Mus musculus P2ry12 (P2Y purinoceptor 12)

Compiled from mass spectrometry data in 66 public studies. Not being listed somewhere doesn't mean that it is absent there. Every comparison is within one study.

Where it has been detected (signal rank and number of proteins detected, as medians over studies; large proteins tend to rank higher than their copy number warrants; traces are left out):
microglia — #200 of 6100 (8 studies, middle half 110 to 410)
inhibitory forebrain neurons — #320 of 3800 (1 study)
cultured microglia — #1300 of 7000 (1 study)
cortical GFP-negative cells — #1100 of 3900 (2 studies, 950 to 1200)
brain — #2700 of 6300 (14 studies, middle half 2000 to 3500)
cerebral cortex — #2900 of 7000 (5 studies, 2300 to 3700)
nucleus accumbens — #2700 of 5400 (1 study)
splenic red pulp macrophages — #3000 of 6400 (1 study)
brain endothelial cells — #2800 of 5500 (3 studies, 2700 to 3300)
cortex — #3200 of 6700 (1 study)
prefrontal cortex — #2900 of 5700 (2 studies, 1800 to 4100)
forebrain — #3400 of 7600 (1 study)
hippocampus — #3000 of 5700 (14 studies, middle half 2300 to 3300)
corpus callosum — #2700 of 4500 (1 study)
forebrain excitatory neurons — #2800 of 4700 (1 study)
dorsal root ganglion — #4000 of 8800 (2 studies, 4000 to 4100)
peritoneal macrophages — #4200 of 6800 (1 study)
striatum — #4500 of 7800 (3 studies, 2700 to 5200)
sciatic nerve — #4400 of 7200 (3 studies, 4300 to 4900)

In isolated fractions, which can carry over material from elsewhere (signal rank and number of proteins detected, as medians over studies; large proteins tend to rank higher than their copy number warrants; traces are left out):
brain, extracellular vesicles — #400 of 3700 (1 study)
hippocampus, synaptosomes — #770 of 8100 (1 study)
cerebral cortex, cytosol — #840 of 8200 (1 study)
cerebral cortex, synaptosomes — #950 of 8100 (1 study)
hippocampus, cytosol — #1400 of 7800 (1 study)
brain microvessels, microvascular fragments — #2500 of 9100 (1 study)

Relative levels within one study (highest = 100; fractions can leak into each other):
microglia 100, cultured microglia 7
brain 100, spleen 30
dorsal spinal cord 100, dorsal root ganglion 59, sciatic nerve 47

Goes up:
brain of C57BL/6J mice; 4 weeks vs 1 week of age: 3.7x (n=9)
corpus callosum of mice; lysolecithin lesion at 14 dpi vs no injection: 2x (n=5)
spleen of C57BL/6J mice; 8 weeks vs 4 weeks of age: 1.5x (n=10)

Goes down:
membrane fraction of bone marrow cells from INR leukemic mice cultured ex vivo; methyl beta-cyclodextrin (24 h) vs vehicle: 2x (n=3)
left brain hemisphere (without cerebellum) of male mice; K3 tauopathy model vs wild type, both vehicle-treated: 1.3x (n=4)
peptidisc membrane protein library from liver of mice; high-fat diet with ethanol in drinking water vs untreated: 2.5x (n=3)
CD11b-positive microglia isolated from cerebrum of mice; APP NL-G-F knock-in vs wild type, 6 months old: 2.9x (n=3)
CD11b-positive microglia isolated from cerebrum of mice; APP NL-G-F knock-in vs wild type, 12 months old: 3.6x (n=3)

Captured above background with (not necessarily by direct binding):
streptavidin pull-downs of biotinylated proteins from isolated cortical blood vessels of adult mice with astrocyte-specific AAV expression; astrocyte TurboID endfoot pull-down vs tdTomato control pull-down, both LPS-injected: quantified only in TurboID LPS (n=3)

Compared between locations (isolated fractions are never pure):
Mus musculus; GFP-positive interneurons vs GFP-negative cells, both from sham mice: quantified only in Sham GFP- (n=6)
Mus musculus; GFP-positive interneurons vs GFP-negative cells, both sham: quantified only in GFP- sham (n=6)
Mus musculus; dorsal spinal cord vs dorsal root ganglia: 1.7x higher (n=6)
Mus musculus membranes; lung vs liver: 7x lower (n=3)